# Arabidopsis thaliana Transcription regulator NOT2/NOT3/NOT5 family protein (NOT3)

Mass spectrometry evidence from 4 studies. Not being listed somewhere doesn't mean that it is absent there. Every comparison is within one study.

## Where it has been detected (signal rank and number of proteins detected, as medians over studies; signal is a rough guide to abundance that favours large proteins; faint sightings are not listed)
- mature pollen: no. 1300 of 3700 (1 study)
- root: no. 2800 of 4800 (1 study)
- seed: no. 4400 of 7800 (1 study)

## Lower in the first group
- Cvi-0 vs Col-0, imbibed seeds, monosomal fraction [seeds of Arabidopsis thaliana accession Cvi-0 vs seeds of Arabidopsis thaliana accession Col-0]: 2.6-fold (n=3)